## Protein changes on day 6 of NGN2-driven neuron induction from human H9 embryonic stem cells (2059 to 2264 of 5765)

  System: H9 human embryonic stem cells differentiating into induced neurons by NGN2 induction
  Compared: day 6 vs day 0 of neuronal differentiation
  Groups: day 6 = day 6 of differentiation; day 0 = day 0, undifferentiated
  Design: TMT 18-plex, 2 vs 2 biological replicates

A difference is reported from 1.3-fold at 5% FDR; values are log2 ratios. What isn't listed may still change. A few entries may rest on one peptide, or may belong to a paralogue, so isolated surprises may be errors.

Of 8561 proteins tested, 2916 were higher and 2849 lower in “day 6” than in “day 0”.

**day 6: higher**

| gene | accession | protein name | log2 fold change | consistent replicates |
| --- | --- | --- | --- | --- |
| PHYKPL | Q8IUZ5 | 5-phosphohydroxy-L-lysine phospho-lyase | +1.3 | 2/2 |
| DOCK3 | Q8IZD9 | Dedicator of cytokinesis protein 3 | +1.3 | 2/2 |
| USP47 | Q96K76 | Ubiquitin carboxyl-terminal hydrolase 47 | +1.3 | 2/2 |
| WIPF1 | O43516 | WAS/WASL-interacting protein family member 1 | +1.3 | 2/2 |
| SPARC | P09486 | SPARC | +1.3 | 2/2 |
| WDR37 | Q9Y2I8 | WD repeat-containing protein 37 | +1.3 | 2/2 |
| TBCEL | Q5QJ74 | Tubulin-specific chaperone cofactor E-like protein | +1.3 | 2/2 |
| PAN2 | Q504Q3 | PAN2-PAN3 deadenylation complex catalytic subunit PAN2 | +1.3 | 2/2 |
| NT5DC3 | Q86UY8 | 5'-nucleotidase domain-containing protein 3 | +1.3 | 2/2 |
| TOLLIP | Q9H0E2 | Toll-interacting protein | +1.3 | 2/2 |
| MARCHF5 | Q9NX47 | E3 ubiquitin-protein ligase MARCHF5 | +1.3 | 2/2 |
| TMEM176B | Q3YBM2 | Transmembrane protein 176B | +1.3 | 2/2 |
| ZNF641 | Q96N77 | Zinc finger protein 641 | +1.3 | 2/2 |
| PCDHB14 | Q9Y5E9 | Protocadherin beta-14 | +1.3 | 2/2 |
| PTGR1 | Q14914 | Prostaglandin reductase 1 | +1.3 | 2/2 |
| RFK | Q969G6 | Riboflavin kinase | +1.3 | 2/2 |
| NUAK1 | O60285 | NUAK family SNF1-like kinase 1 | +1.3 | 2/2 |
| AKR1B1 | P15121 | Aldo-keto reductase family 1 member B1 | +1.3 | 2/2 |
| SCARF2 | Q96GP6 | Scavenger receptor class F member 2 | +1.3 | 2/2 |
| ULK3 | Q6PHR2 | Serine/threonine-protein kinase ULK3 | +1.3 | 2/2 |
| PRKAA2 | P54646 | 5'-AMP-activated protein kinase catalytic subunit alpha-2 | +1.3 | 2/2 |
| CARD8 | Q9Y2G2 | Caspase recruitment domain-containing protein 8 | +1.3 | 2/2 |
| SLC25A25 | Q6KCM7 | Mitochondrial adenyl nucleotide antiporter SLC25A25 | +1.3 | 2/2 |
| COLGALT2 | Q8IYK4 | Procollagen galactosyltransferase 2 | +1.3 | 2/2 |
| TRIO | O75962 | Triple functional domain protein | +1.3 | 2/2 |
| NAAA | Q02083 | N-acylethanolamine-hydrolyzing acid amidase | +1.3 | 2/2 |
| CCDC85C | A6NKD9 | Coiled-coil domain-containing protein 85C | +1.3 | 2/2 |
| CUL9 | Q8IWT3 | Cullin-9 | +1.3 | 2/2 |
| GSTK1 | Q9Y2Q3 | Glutathione S-transferase kappa 1 | +1.3 | 2/2 |
| CLYBL | Q8N0X4 | Citramalyl-CoA lyase, mitochondrial | +1.3 | 2/2 |
| BCS1L | Q9Y276 | Mitochondrial chaperone BCS1 | +1.3 | 2/2 |
| IRAG1 | Q9Y6F6 | Inositol 1,4,5-triphosphate receptor associated 1 | +1.3 | 2/2 |
| PLXND1 | Q9Y4D7 | Plexin-D1 | +1.3 | 2/2 |
| SYTL1 | Q8IYJ3 | Synaptotagmin-like protein 1 | +1.3 | 2/2 |
| KCTD21 | Q4G0X4 | BTB/POZ domain-containing protein KCTD21 | +1.3 | 2/2 |
| PSMD10 | O75832 | 26S proteasome non-ATPase regulatory subunit 10 | +1.3 | 2/2 |
| SIRPA | P78324 | Tyrosine-protein phosphatase non-receptor type substrate 1 | +1.3 | 2/2 |
| MYO10 | Q9HD67 | Unconventional myosin-X | +1.3 | 2/2 |
| NDUFB3 | O43676 | NADH dehydrogenase [ubiquinone] 1 beta subcomplex subunit 3 | +1.3 | 2/2 |
| CORO1A | P31146 | Coronin-1A | +1.3 | 2/2 |
| IGSF3 | O75054 | Immunoglobulin superfamily member 3 | +1.3 | 2/2 |
| MPC2 | O95563 | Mitochondrial pyruvate carrier 2 | +1.3 | 2/2 |
| FGD4 | Q96M96 | FYVE, RhoGEF and PH domain-containing protein 4 | +1.3 | 2/2 |
| ZHX3 | Q9H4I2 | Zinc fingers and homeoboxes protein 3 | +1.3 | 2/2 |
| RPA3 | P35244 | Replication protein A 14 kDa subunit | +1.3 | 2/2 |
| CORO7 | P57737 | Coronin-7 | +1.3 | 2/2 |
| PTPDC1 | A2A3K4 | Protein tyrosine phosphatase domain-containing protein 1 | +1.3 | 2/2 |
| FGFRL1 | Q8N441 | Fibroblast growth factor receptor-like 1 | +1.3 | 2/2 |
| MSI2 | A0A6Q8PF05 | Isoform of Q96DH6, RNA-binding protein Musashi homolog 2 | +1.3 | 2/2 |
| AK3 | Q9UIJ7 | GTP:AMP phosphotransferase AK3, mitochondrial | +1.3 | 2/2 |
| KDELR1 | P24390 | ER lumen protein-retaining receptor 1 | +1.3 | 2/2 |
| SPIRE1 | Q08AE8 | Protein spire homolog 1 | +1.3 | 2/2 |
| ALDH4A1 | P30038 | Delta-1-pyrroline-5-carboxylate dehydrogenase, mitochondrial | +1.3 | 2/2 |
| PTEN | P60484 | Phosphatidylinositol 3,4,5-trisphosphate 3-phosphatase and dual-specificity protein phosphatase PTEN | +1.3 | 2/2 |
| SMAP2 | Q8WU79 | Stromal membrane-associated protein 2 | +1.3 | 2/2 |
| PIP5K1C | O60331 | Phosphatidylinositol 4-phosphate 5-kinase type-1 gamma | +1.3 | 2/2 |
| KDM4C | Q9H3R0 | Lysine-specific demethylase 4C | +1.2 | 2/2 |
| RAB11FIP2 | Q7L804 | Rab11 family-interacting protein 2 | +1.2 | 2/2 |
| SLC25A14 | O95258 | Brain mitochondrial carrier protein 1 | +1.2 | 2/2 |
| PREPL | Q4J6C6 | Prolyl endopeptidase-like | +1.2 | 2/2 |
| BAX | Q07812 | Apoptosis regulator BAX | +1.2 | 2/2 |
| MT-CO2 | P00403 | Cytochrome c oxidase subunit 2 | +1.2 | 2/2 |
| GPSM1 | Q86YR5 | G-protein-signaling modulator 1 | +1.2 | 2/2 |
| DPYD | Q12882 | Dihydropyrimidine dehydrogenase [NADP(+)] | +1.2 | 2/2 |
| MYEF2 | Q9P2K5 | Myelin expression factor 2 | +1.2 | 2/2 |
| ADAM11 | O75078 | Disintegrin and metalloproteinase domain-containing protein 11 | +1.2 | 2/2 |
| SLC25A10 | Q9UBX3 | Mitochondrial dicarboxylate carrier | +1.2 | 2/2 |
| NCOA6 | Q14686 | Nuclear receptor coactivator 6 | +1.2 | 2/2 |
| ZNF362 | Q5T0B9 | Zinc finger protein 362 | +1.2 | 2/2 |
| CCDC117 | Q8IWD4 | Coiled-coil domain-containing protein 117 | +1.2 | 2/2 |
| TBC1D24 | Q9ULP9 | TBC1 domain family member 24 | +1.2 | 2/2 |
| PDZD2 | O15018 | PDZ domain-containing protein 2 | +1.2 | 2/2 |
| PHF20L1 | A8MW92 | PHD finger protein 20-like protein 1 | +1.2 | 2/2 |
| WASF1 | Q92558 | Actin-binding protein WASF1 | +1.2 | 2/2 |
| CAMKV | Q8NCB2 | CaM kinase-like vesicle-associated protein | +1.2 | 2/2 |
| ANXA6 | P08133 | Annexin A6 | +1.2 | 2/2 |
| AMOTL1 | Q8IY63 | Angiomotin-like protein 1 | +1.2 | 2/2 |
| DAP | P51397 | Death-associated protein 1 | +1.2 | 2/2 |
| LRP12 | Q9Y561 | Low-density lipoprotein receptor-related protein 12 | +1.2 | 2/2 |
| DMWD | Q09019 | Dystrophia myotonica WD repeat-containing protein | +1.2 | 2/2 |
| DCAKD | Q8WVC6 | Dephospho-CoA kinase domain-containing protein | +1.2 | 2/2 |
| ATG12 | O94817 | Ubiquitin-like protein ATG12 | +1.2 | 2/2 |
| TIGD1 | Q96MW7 | Tigger transposable element-derived protein 1 | +1.2 | 2/2 |
| GUSB | P08236 | Beta-glucuronidase | +1.2 | 2/2 |
| EIF4EBP2 | Q13542 | Eukaryotic translation initiation factor 4E-binding protein 2 | +1.2 | 2/2 |
| COL26A1 | Q96A83 | Collagen alpha-1(XXVI) chain | +1.2 | 2/2 |
| CDKN1C | P49918 | Cyclin-dependent kinase inhibitor 1C | +1.2 | 2/2 |
| SEZ6 | Q53EL9 | Seizure protein 6 homolog | +1.2 | 2/2 |
| EFHD2 | Q96C19 | EF-hand domain-containing protein D2 | +1.2 | 2/2 |
| CAPN2 | P17655 | Calpain-2 catalytic subunit | +1.2 | 2/2 |
| VHL | P40337 | von Hippel-Lindau disease tumor suppressor | +1.2 | 2/2 |
| RELA | Q04206 | Transcription factor p65 | +1.2 | 2/2 |
| PLEKHG1 | Q9ULL1 | Pleckstrin homology domain-containing family G member 1 | +1.2 | 2/2 |
| PPP6R2 | O75170 | Serine/threonine-protein phosphatase 6 regulatory subunit 2 | +1.2 | 2/2 |
| GALNS | P34059 | N-acetylgalactosamine-6-sulfatase | +1.2 | 2/2 |
| NHLRC2 | Q8NBF2 | NHL repeat-containing protein 2 | +1.2 | 2/2 |
| DCAF5 | Q96JK2 | DDB1- and CUL4-associated factor 5 | +1.2 | 2/2 |
| NKTR | P30414 | NK-tumor recognition protein | +1.2 | 2/2 |
| RAP1GDS1 | P52306 | Rap1 GTPase-GDP dissociation stimulator 1 | +1.2 | 2/2 |
| CASK | O14936 | Peripheral plasma membrane protein CASK | +1.2 | 2/2 |
| TRMT10A | Q8TBZ6 | tRNA methyltransferase 10 homolog A | +1.2 | 2/2 |
| PLCB4 | Q15147 | 1-phosphatidylinositol 4,5-bisphosphate phosphodiesterase beta-4 | +1.2 | 2/2 |
| UAP1 | Q16222 | UDP-N-acetylhexosamine pyrophosphorylase | +1.2 | 2/2 |

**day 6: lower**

| gene name | accession | name | log2 fold change | consistent replicates |
| --- | --- | --- | --- | --- |
| TRIM56 | Q9BRZ2 | E3 ubiquitin-protein ligase TRIM56 | -1.2 | 2/2 |
| SAPCD2 | Q86UD0 | Suppressor APC domain-containing protein 2 | -1.2 | 2/2 |
| ZNF280B | Q86YH2 | Zinc finger protein 280B | -1.2 | 2/2 |
| TBC1D4 | O60343 | TBC1 domain family member 4 | -1.2 | 2/2 |
| NKRF | O15226 | NF-kappa-B-repressing factor | -1.2 | 2/2 |
| CLU | P10909 | Clusterin | -1.2 | 2/2 |
| MPHOSPH10 | O00566 | U3 small nucleolar ribonucleoprotein protein MPP10 | -1.2 | 2/2 |
| PNPLA2 | Q96AD5 | Patatin-like phospholipase domain-containing protein 2 | -1.2 | 2/2 |
| COL12A1 | Q99715 | Collagen alpha-1(XII) chain | -1.2 | 2/2 |
| ICE2 | Q659A1 | Little elongation complex subunit 2 | -1.2 | 2/2 |
| SEMA4D | Q92854 | Semaphorin-4D | -1.2 | 2/2 |
| ESCO1 | Q5FWF5 | N-acetyltransferase ESCO1 | -1.2 | 2/2 |
| TFAM | Q00059 | Transcription factor A, mitochondrial | -1.2 | 2/2 |
| MGME1 | Q9BQP7 | Mitochondrial genome maintenance exonuclease 1 | -1.2 | 2/2 |
| ELAC2 | Q9BQ52 | Zinc phosphodiesterase ELAC protein 2 | -1.2 | 2/2 |
| TUB | P50607 | Tubby protein homolog | -1.2 | 2/2 |
| BCAR1 | P56945 | Breast cancer anti-estrogen resistance protein 1 | -1.2 | 2/2 |
| PSMG3 | Q9BT73 | Proteasome assembly chaperone 3 | -1.2 | 2/2 |
| MGA | Q8IWI9 | MAX gene-associated protein | -1.2 | 2/2 |
| PTPRG | P23470 | Receptor-type tyrosine-protein phosphatase gamma | -1.2 | 2/2 |
| PRODH | O43272 | Proline dehydrogenase 1, mitochondrial | -1.2 | 2/2 |
| GEMIN7 | Q9H840 | Gem-associated protein 7 | -1.2 | 2/2 |
| SLC35A2 | P78381 | UDP-galactose translocator | -1.2 | 2/2 |
| POLR1A | O95602 | DNA-directed RNA polymerase I subunit RPA1 | -1.2 | 2/2 |
| TPBG | Q13641 | Trophoblast glycoprotein | -1.2 | 2/2 |
| ANKRD27 | Q96NW4 | Ankyrin repeat domain-containing protein 27 | -1.1 | 2/2 |
| PLSCR1 | O15162 | Phospholipid scramblase 1 | -1.1 | 2/2 |
| RPL19 | P84098 | Large ribosomal subunit protein eL19 | -1.1 | 2/2 |
| RBBP8 | Q99708 | DNA endonuclease RBBP8 | -1.1 | 2/2 |
| DNAJB12 | Q9NXW2 | DnaJ homolog subfamily B member 12 | -1.1 | 2/2 |
| PARD6G | Q9BYG4 | Partitioning defective 6 homolog gamma | -1.1 | 2/2 |
| CFAP298 | P57076 | Cilia- and flagella-associated protein 298 | -1.1 | 2/2 |
| TSR1 | Q2NL82 | Pre-rRNA-processing protein TSR1 homolog | -1.1 | 2/2 |
| SERPINH1 | P50454 | Serpin H1 | -1.1 | 2/2 |
| TTF1 | Q15361 | Transcription termination factor 1 | -1.1 | 2/2 |
| TSHZ3 | Q63HK5 | Teashirt homolog 3 | -1.1 | 2/2 |
| IPPK | Q9H8X2 | Inositol-pentakisphosphate 2-kinase | -1.1 | 2/2 |
| DNAJC21 | Q5F1R6 | DnaJ homolog subfamily C member 21 | -1.1 | 2/2 |
| SPTLC2 | O15270 | Serine palmitoyltransferase 2 | -1.1 | 2/2 |
| NACC1 | Q96RE7 | Nucleus accumbens-associated protein 1 | -1.1 | 2/2 |
| ARFGEF1 | Q9Y6D6 | Brefeldin A-inhibited guanine nucleotide-exchange protein 1 | -1.1 | 2/2 |
| TNFRSF21 | O75509 | Tumor necrosis factor receptor superfamily member 21 | -1.1 | 2/2 |
| ADAT2 | Q7Z6V5 | tRNA-specific adenosine deaminase 2 | -1.1 | 2/2 |
| WWP2 | O00308 | NEDD4-like E3 ubiquitin-protein ligase WWP2 | -1.1 | 2/2 |
| NMRAL1 | Q9HBL8 | NmrA-like family domain-containing protein 1 | -1.1 | 2/2 |
| BRPF3 | Q9ULD4 | Bromodomain and PHD finger-containing protein 3 | -1.1 | 2/2 |
| CGNL1 | Q0VF96 | Cingulin-like protein 1 | -1.1 | 2/2 |
| DNAAF2 | Q9NVR5 | Protein kintoun | -1.1 | 2/2 |
| MAP4K2 | Q12851 | Mitogen-activated protein kinase kinase kinase kinase 2 | -1.1 | 2/2 |
| EIF5A | P63241 | Eukaryotic translation initiation factor 5A-1 | -1.1 | 2/2 |
| FAM3C | Q92520 | Protein FAM3C | -1.1 | 2/2 |
| FTSJ3 | Q8IY81 | pre-rRNA 2'-O-ribose RNA methyltransferase FTSJ3 | -1.1 | 2/2 |
| MSH6 | P52701 | DNA mismatch repair protein Msh6 | -1.1 | 2/2 |
| RPL36 | Q9Y3U8 | Large ribosomal subunit protein eL36 | -1.1 | 2/2 |
| TM9SF2 | Q99805 | Transmembrane 9 superfamily member 2 | -1.1 | 2/2 |
| YJU2 | Q9BW85 | Splicing factor YJU2 | -1.1 | 2/2 |
| C8orf33 | Q9H7E9 | UPF0488 protein C8orf33 | -1.1 | 2/2 |
| YRDC | Q86U90 | Threonylcarbamoyl-AMP synthase | -1.1 | 2/2 |
| TDP1 | Q9NUW8 | Tyrosyl-DNA phosphodiesterase 1 | -1.1 | 2/2 |
| FSAF1 | Q8NDD1 | 40S small subunit processome assembly factor 1 | -1.1 | 2/2 |
| EOGT | Q5NDL2 | EGF domain-specific O-linked N-acetylglucosamine transferase | -1.1 | 2/2 |
| PAFAH2 | Q99487 | Platelet-activating factor acetylhydrolase 2, cytoplasmic | -1.1 | 2/2 |
| B2M | P61769 | Beta-2-microglobulin | -1.1 | 2/2 |
| TCEAL2 | Q9H3H9 | Transcription elongation factor A protein-like 2 | -1.1 | 2/2 |
| THAP4 | Q8WY91 | Peroxynitrite isomerase THAP4 | -1.1 | 2/2 |
| TUT1 | Q9H6E5 | Speckle targeted PIP5K1A-regulated poly(A) polymerase | -1.1 | 2/2 |
| TMEM242 | Q9NWH2 | Transmembrane protein 242 | -1.1 | 2/2 |
| KIF11 | P52732 | Kinesin-like protein KIF11 | -1.1 | 2/2 |
| DDX11 | Q96FC9 | ATP-dependent DNA helicase DDX11 | -1.1 | 2/2 |
| STK25 | O00506 | Serine/threonine-protein kinase 25 | -1.1 | 2/2 |
| XRN2 | Q9H0D6 | 5'-3' exoribonuclease 2 | -1.1 | 2/2 |
| RPL35 | P42766 | Large ribosomal subunit protein uL29 | -1.1 | 2/2 |
| TIMM13 | Q9Y5L4 | Mitochondrial import inner membrane translocase subunit Tim13 | -1.1 | 2/2 |
| DYSF | O75923 | Dysferlin | -1.1 | 2/2 |
| ZNF644 | Q9H582 | Zinc finger protein 644 | -1.1 | 2/2 |
| FRMD8 | Q9BZ67 | FERM domain-containing protein 8 | -1.1 | 2/2 |
| DNAJC4 | Q9NNZ3 | DnaJ homolog subfamily C member 4 | -1.1 | 2/2 |
| RPS19 | P39019 | Small ribosomal subunit protein eS19 | -1.1 | 2/2 |
| ZC3H15 | Q8WU90 | Zinc finger CCCH domain-containing protein 15 | -1.1 | 2/2 |
| FADD | Q13158 | FAS-associated death domain protein | -1.1 | 2/2 |
| FBXO30 | Q8TB52 | F-box only protein 30 | -1.1 | 2/2 |
| DCP2 | Q8IU60 | m7GpppN-mRNA hydrolase | -1.1 | 2/2 |
| NAA40 | Q86UY6 | N-alpha-acetyltransferase 40 | -1.1 | 2/2 |
| FBXO17 | Q96EF6 | F-box only protein 17 | -1.1 | 2/2 |
| PYCR2 | Q96C36 | Pyrroline-5-carboxylate reductase 2 | -1.1 | 2/2 |
| NOP9 | Q86U38 | Nucleolar protein 9 | -1.1 | 2/2 |
| NOP58 | Q9Y2X3 | Nucleolar protein 58 | -1.1 | 2/2 |
| EIF2AK4 | Q9P2K8 | eIF-2-alpha kinase GCN2 | -1.1 | 2/2 |
| RPL23 | P62829 | Large ribosomal subunit protein uL14 | -1.1 | 2/2 |
| SLC4A7 | Q9Y6M7 | Sodium bicarbonate cotransporter 3 | -1.1 | 2/2 |
| RPS6KA1 | Q15418 | Ribosomal protein S6 kinase alpha-1 | -1.1 | 2/2 |
| MIPEP | Q99797 | Mitochondrial intermediate peptidase | -1.1 | 2/2 |
| TULP3 | O75386 | Tubby-related protein 3 | -1.1 | 2/2 |
| LGALS3 | P17931 | Galectin-3 | -1.1 | 2/2 |
| LGR4 | Q9BXB1 | Leucine-rich repeat-containing G-protein coupled receptor 4 | -1.1 | 2/2 |
| PDCD2 | Q16342 | Programmed cell death protein 2 | -1.1 | 2/2 |
| DDX49 | Q9Y6V7 | Probable ATP-dependent RNA helicase DDX49 | -1.1 | 2/2 |
| OFD1 | O75665 | Centriole and centriolar satellite protein OFD1 | -1.1 | 2/2 |
| EXOSC5 | Q9NQT4 | Exosome complex component RRP46 | -1.1 | 2/2 |
| FTSJ1 | Q9UET6 | tRNA (cytidine(32)/guanosine(34)-2'-O)-methyltransferase | -1.1 | 2/2 |
| PPHLN1 | Q8NEY8 | Periphilin-1 | -1.1 | 2/2 |
| C2CD2 | Q9Y426 | C2 domain-containing protein 2 | -1.1 | 2/2 |
| SKA1 | Q96BD8 | SKA complex subunit 1 | -1.1 | 2/2 |